== RPS21 40S ribosomal protein S21 in Ovis aries [A0A6P3TTE5] ==

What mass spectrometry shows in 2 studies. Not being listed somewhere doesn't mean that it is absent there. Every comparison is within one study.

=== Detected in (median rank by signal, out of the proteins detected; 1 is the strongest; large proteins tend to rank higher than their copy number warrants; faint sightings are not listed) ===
liver | no. 970 of 4800 (1 study)

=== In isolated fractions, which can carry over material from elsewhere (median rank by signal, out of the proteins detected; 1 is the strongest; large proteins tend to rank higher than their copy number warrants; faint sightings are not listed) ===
amniotic epithelial cells, microvesicle-depleted culture medium | no. 220 of 2100 (1 study)
amniotic epithelial cells, culture medium | no. 290 of 2400 (1 study)